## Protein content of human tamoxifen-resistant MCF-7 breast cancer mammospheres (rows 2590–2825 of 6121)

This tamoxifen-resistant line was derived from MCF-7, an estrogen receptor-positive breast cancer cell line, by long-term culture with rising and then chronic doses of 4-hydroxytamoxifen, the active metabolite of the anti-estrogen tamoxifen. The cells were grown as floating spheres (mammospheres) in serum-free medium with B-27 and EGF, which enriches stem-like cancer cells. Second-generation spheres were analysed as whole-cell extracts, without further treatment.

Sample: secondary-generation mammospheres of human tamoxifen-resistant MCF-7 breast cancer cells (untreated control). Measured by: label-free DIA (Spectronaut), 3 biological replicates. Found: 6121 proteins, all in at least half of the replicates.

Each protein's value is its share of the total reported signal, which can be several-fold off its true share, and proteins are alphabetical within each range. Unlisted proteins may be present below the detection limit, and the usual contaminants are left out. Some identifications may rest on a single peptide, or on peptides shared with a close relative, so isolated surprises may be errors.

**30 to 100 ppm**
- ABCB8 Mitochondrial potassium channel ATP-binding subunit
- ABCC5 ATP-binding cassette sub-family C member 5
- ADCK5 Uncharacterized aarF domain-containing protein kinase 5
- AGMAT Guanidino acid hydrolase, mitochondrial
- AGPAT1 1-acyl-sn-glycerol-3-phosphate acyltransferase alpha
- AGPAT2 1-acyl-sn-glycerol-3-phosphate acyltransferase beta
- AKAP8L A-kinase anchor protein 8-like
- ALYREF THO complex subunit 4
- ANO10 Anoctamin-10
- ANXA3 Annexin A3
- APOL4 Apolipoprotein L4
- APOOL MICOS complex subunit MIC27
- ARAP1 Arf-GAP with Rho-GAP domain, ANK repeat and PH domain-containing protein 1
- ARFRP1 ADP-ribosylation factor-related protein 1
- ARGLU1 Arginine and glutamate-rich protein 1
- ATG12 Ubiquitin-like protein ATG12
- ATL2 Atlastin-2
- AUH Methylglutaconyl-CoA hydratase, mitochondrial
- BCL2L13 Bcl-2-like protein 13
- BCL7A B-cell CLL/lymphoma 7 protein family member A
- BCL7C B-cell CLL/lymphoma 7 protein family member C
- BCR Breakpoint cluster region protein
- BLTP3A Bridge-like lipid transfer protein family member 3A
- BOLA1 BolA-like protein 1
- BRD4 Bromodomain-containing protein 4
- C18orf32 UPF0729 protein C18orf32
- C9orf78 Splicing factor C9orf78
- CC2D1A Coiled-coil and C2 domain-containing protein 1A
- CCDC97 Coiled-coil domain-containing protein 97
- CDKN1A Cyclin-dependent kinase inhibitor 1
- CENPB Major centromere autoantigen B
- CFL2 Cofilin-2
- CIB1 Calcium and integrin-binding protein 1
- CISD2 CDGSH iron-sulfur domain-containing protein 2
- CLMN Calmin
- CMPK1 UMP-CMP kinase
- CNPY4 Protein canopy homolog 4
- COLGALT1 Procollagen galactosyltransferase 1
- COMMD8 COMM domain-containing protein 8
- COX16 Cytochrome c oxidase assembly protein COX16 homolog, mitochondrial
- CPD Carboxypeptidase D
- CRBN Protein cereblon
- DDX49 Probable ATP-dependent RNA helicase DDX49
- DHCR24 Delta(24)-sterol reductase
- DLGAP5 Disks large-associated protein 5
- DMAC2L ATP synthase subunit s, mitochondrial
- DNAJC5 DnaJ homolog subfamily C member 5
- DPF2 Zinc finger protein ubi-d4
- DPP7 Dipeptidyl peptidase 2
- ECHDC1 Ethylmalonyl-CoA decarboxylase
- EDC3 Enhancer of mRNA-decapping protein 3
- EHD3 EH domain-containing protein 3
- EMC4 ER membrane protein complex subunit 4
- EMC8 ER membrane protein complex subunit 8
- EML3 Echinoderm microtubule-associated protein-like 3
- EP400 E1A-binding protein p400
- EPHB3 Ephrin type-B receptor 3
- ESYT2 Extended synaptotagmin-2
- ETHE1 Persulfide dioxygenase ETHE1, mitochondrial
- EXOC3 Exocyst complex component 3
- EXOC6 Exocyst complex component 6
- FAF1 FAS-associated factor 1
- FAM133B Protein FAM133B
- FAM210A Protein FAM210A
- FAM241A Uncharacterized protein FAM241A
- FAM241B Protein FAM241B
- FBXL6 F-box/LRR-repeat protein 6
- FCSK L-fucose kinase
- FN3K Fructosamine-3-kinase
- FXN Frataxin, mitochondrial
- GCH1 GTP cyclohydrolase 1
- GNG5 Guanine nucleotide-binding protein G(I)/G(S)/G(O) subunit gamma-5
- GOLGA1 Golgin subfamily A member 1
- GPALPP1 GPALPP motifs-containing protein 1
- GPC4 Glypican-4
- GPR89A/GPR89B Golgi pH regulator A
- GPRC5A Retinoic acid-induced protein 3
- GSTK1 Glutathione S-transferase kappa 1
- HINT3 Adenosine 5'-monophosphoramidase HINT3
- HIP1 Huntingtin-interacting protein 1
- HMGCS2 Hydroxymethylglutaryl-CoA synthase, mitochondrial
- HOOK2 Protein Hook homolog 2
- HPDL 4-hydroxyphenylpyruvate dioxygenase-like protein
- IBA57 Iron-sulfur cluster assembly factor IBA57, mitochondrial
- ICMT Protein-S-isoprenylcysteine O-methyltransferase
- IFT81 Intraflagellar transport protein 81 homolog
- IGFBP4 Insulin-like growth factor-binding protein 4
- IRS1 Insulin receptor substrate 1
- ISOC2 Isochorismatase domain-containing protein 2
- ITGB4 Integrin beta-4
- ITSN2 Intersectin-2
- IWS1 Protein IWS1 homolog
- JMJD6 Bifunctional arginine demethylase and lysyl-hydroxylase JMJD6
- KGD4 Alpha-ketoglutarate dehydrogenase component 4
- KRI1 Protein KRI1 homolog
- LANCL1 Glutathione S-transferase LANCL1
- LPIN1 Phosphatidate phosphatase LPIN1
- LRCH4 Leucine-rich repeat and calponin homology domain-containing protein 4
- LRRC40 Leucine-rich repeat-containing protein 40
- LRRC58 Leucine-rich repeat-containing protein 58
- LSM1 U6 snRNA-associated Sm-like protein LSm1
- MAN2B1 Lysosomal alpha-mannosidase
- MAP1S Microtubule-associated protein 1S
- MAPK13 Mitogen-activated protein kinase 13
- MAPK9 Mitogen-activated protein kinase 9
- MAZ MYC-associated zinc finger protein (Purine-binding transcription factor), isoform CRA_e
- MED19 Mediator of RNA polymerase II transcription subunit 19
- MED27 Mediator of RNA polymerase II transcription subunit 27
- MED29 Mediator of RNA polymerase II transcription subunit 29
- MFSD10 Major facilitator superfamily domain-containing protein 10
- MIOS GATOR2 complex protein MIOS
- MLPH Melanophilin
- MORC3 MORC family CW-type zinc finger protein 3
- MPC1 Mitochondrial pyruvate carrier 1
- MRPL27 Large ribosomal subunit protein bL27m
- MTOR Serine/threonine-protein kinase mTOR
- MYORG Myogenesis-regulating glycosidase
- NAA16 N-alpha-acetyltransferase 16, NatA auxiliary subunit
- NCDN Neurochondrin
- NDC80 Kinetochore protein NDC80 homolog
- NDUFA6 NADH dehydrogenase [ubiquinone] 1 alpha subcomplex subunit 6
- NDUFAF3 NADH dehydrogenase [ubiquinone] 1 alpha subcomplex assembly factor 3
- NDUFB1 NADH dehydrogenase [ubiquinone] 1 beta subcomplex subunit 1
- NECTIN1 Nectin-1
- NOC3L Nucleolar complex protein 3 homolog
- NOP9 Nucleolar protein 9
- NPC1 NPC intracellular cholesterol transporter 1
- NRDC Nardilysin
- NUFIP2 FMR1-interacting protein NUFIP2
- ORC2 Origin recognition complex subunit 2
- OSTM1 Osteopetrosis-associated transmembrane protein 1
- PALM Paralemmin-1
- PCIF1 mRNA (2'-O-methyladenosine-N(6)-)-methyltransferase
- PFN3 Profilin-3
- PIGBOS1 Protein PIGBOS1
- PIGO GPI ethanolamine phosphate transferase 3, catalytic subunit
- PIK3R2 Phosphatidylinositol 3-kinase regulatory subunit beta
- PIP4K2C Phosphatidylinositol 5-phosphate 4-kinase type-2 gamma
- PLEKHS1 Pleckstrin homology domain-containing family S member 1
- POF1B Protein POF1B
- POLA1 DNA polymerase alpha catalytic subunit
- POLR3C DNA-directed RNA polymerase III subunit RPC3
- POP7 Ribonuclease P protein subunit p20
- PPIL4 Peptidyl-prolyl cis-trans isomerase-like 4
- PPM1B Protein phosphatase 1B
- PPP1R11 E3 ubiquitin-protein ligase PPP1R11
- PPP4R1 Serine/threonine-protein phosphatase 4 regulatory subunit 1
- PRADC1 Protease-associated domain-containing protein 1
- PRP4K Serine/threonine-protein kinase PRP4 homolog
- PRPF39 Pre-mRNA-processing factor 39
- PRUNE1 Exopolyphosphatase PRUNE1
- RAD51 DNA repair protein RAD51 homolog 1
- RCL1 RNA 3'-terminal phosphate cyclase-like protein
- RECQL4 ATP-dependent DNA helicase Q4
- RHBDD2 Rhomboid domain-containing protein 2
- RNF181 E3 ubiquitin-protein ligase RNF181
- RNF40 E3 ubiquitin-protein ligase BRE1B
- RPL18A Large ribosomal subunit protein eL20
- RPL7L1 Ribosomal protein uL30-like
- RPS6KA3 Ribosomal protein S6 kinase alpha-3
- RRAGA Ras-related GTP-binding protein A
- RRAS Ras-related protein R-Ras
- RRM2B Ribonucleoside-diphosphate reductase subunit M2 B
- RSRC2 Arginine/serine-rich coiled-coil protein 2
- SAMHD1 Deoxynucleoside triphosphate triphosphohydrolase SAMHD1
- SCFD2 Sec1 family domain-containing protein 2
- SDF4 45 kDa calcium-binding protein
- SDHB Succinate dehydrogenase [ubiquinone] iron-sulfur subunit, mitochondrial
- SDHC Succinate dehydrogenase cytochrome b560 subunit, mitochondrial
- SDR39U1 Epimerase family protein SDR39U1
- SFT2D3 Vesicle transport protein SFT2C
- SHARPIN Sharpin
- SLC25A29 Mitochondrial basic amino acids transporter
- SLC26A2 Sulfate transporter
- SLC30A1 Proton-coupled zinc antiporter SLC30A1
- SLC38A2 Sodium-coupled neutral amino acid symporter 2
- SLC44A1 Choline transporter-like protein 1
- SLC7A6 Y+L amino acid transporter 2
- SLC7A6OS Probable RNA polymerase II nuclear localization protein SLC7A6OS
- SMYD5 Protein-lysine N-trimethyltransferase SMYD5
- SNU13 NHP2-like protein 1
- SNX5 Sorting nexin-5
- SPC25 Kinetochore protein Spc25
- SPICE1 Spindle and centriole-associated protein 1
- SPRY4 Protein sprouty homolog 4
- SPRYD7 SPRY domain-containing protein 7
- SPTSSB Serine palmitoyltransferase small subunit B
- SRBD1 S1 RNA-binding domain-containing protein 1
- SRM Spermidine synthase
- STAB2 Stabilin-2
- STARD7 StAR-related lipid transfer protein 7, mitochondrial
- STEAP3 Metalloreductase STEAP3
- STOM Stomatin
- STX8 Syntaxin-8
- SUCLG1 Succinate--CoA ligase [ADP/GDP-forming] subunit alpha, mitochondrial
- SULF2 Extracellular sulfatase Sulf-2
- SVEP1 Sushi, von Willebrand factor type A, EGF and pentraxin domain-containing protein 1
- SYK Tyrosine-protein kinase SYK
- TAP1 Antigen peptide transporter 1
- TBC1D10B TBC1 domain family member 10B
- TBC1D5 TBC1 domain family member 5
- TC2N Tandem C2 domains nuclear protein
- TCEAL3 Transcription elongation factor A protein-like 3
- THG1L Probable tRNA(His) guanylyltransferase
- TIMM10B Mitochondrial import inner membrane translocase subunit Tim10 B
- TIMM21 Mitochondrial import inner membrane translocase subunit Tim21
- TMEM160 Transmembrane protein 160
- TMEM184C Transmembrane protein 184C
- TMEM201 Transmembrane protein 201
- TMEM223 Transmembrane protein 223
- TMEM33 Transmembrane protein 33
- TOP1MT DNA topoisomerase I, mitochondrial
- TOR1B Torsin-1B
- TOR3A Torsin-3A
- TRAPPC13 Trafficking protein particle complex subunit 13
- TRIM26 Tripartite motif-containing protein 26
- TRMT5 tRNA (guanine(37)-N(1))-methyltransferase
- TSEN34 tRNA-splicing endonuclease subunit Sen34
- TUBAL3 Tubulin alpha chain-like 3
- TUSC3 Dolichyl-diphosphooligosaccharide--protein glycosyltransferase subunit TUSC3
- TVP23B Golgi apparatus membrane protein TVP23 homolog B
- UBE2G2 Ubiquitin-conjugating enzyme E2 G2
- VIPAS39 Spermatogenesis-defective protein 39 homolog
- VMA21 Vacuolar ATPase assembly integral membrane protein VMA21
- VPS72 Vacuolar protein sorting-associated protein 72 homolog
- VTI1A Vesicle transport through interaction with t-SNAREs homolog 1A
- WASHC5 WASH complex subunit 5
- WDR54 WD repeat-containing protein 54
- WDR55 WD repeat-containing protein 55
- WIPI2 WD repeat domain phosphoinositide-interacting protein 2
- XRN1 5'-3' exoribonuclease 1
- ZBTB7B Zinc finger and BTB domain-containing protein 7B
- ZFAND6 AN1-type zinc finger protein 6
- ZFYVE19 Abscission/NoCut checkpoint regulator
- ZNF281 Zinc finger protein 281
- ZNF598 E3 ubiquitin-protein ligase ZNF598